## Trypanosoma cruzi DNA polymerase (Tc00.1047053509215.10)

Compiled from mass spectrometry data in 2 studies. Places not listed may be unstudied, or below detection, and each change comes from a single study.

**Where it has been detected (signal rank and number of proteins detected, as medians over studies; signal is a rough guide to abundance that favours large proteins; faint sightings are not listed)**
- cultured cells: #1500 of 3200 (1 study)
- epimastigotes: #2300 of 7500 (1 study)
- amastigotes: #2900 of 4700 (1 study)

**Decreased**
- Trypanosoma cruzi Sylvio X10 metacyclic trypomastigotes purified from culture vs Trypanosoma cruzi Sylvio X10 epimastigotes from axenic culture | metacyclic trypomastigotes vs epimastigotes | 2-fold (n=4)
- Trypanosoma cruzi Sylvio X10 amastigotes purified from infected H9-C2 cardiomyocyte cultures vs Trypanosoma cruzi Sylvio X10 epimastigotes from axenic culture | amastigotes vs epimastigotes | 2.6-fold (n=4)
- Trypanosoma cruzi Sylvio X10 cell culture-derived trypomastigotes from infected H9-C2 cardiomyocyte cultures vs Trypanosoma cruzi Sylvio X10 epimastigotes from axenic culture | cell-derived trypomastigotes vs epimastigotes | 1.3-fold (n=4)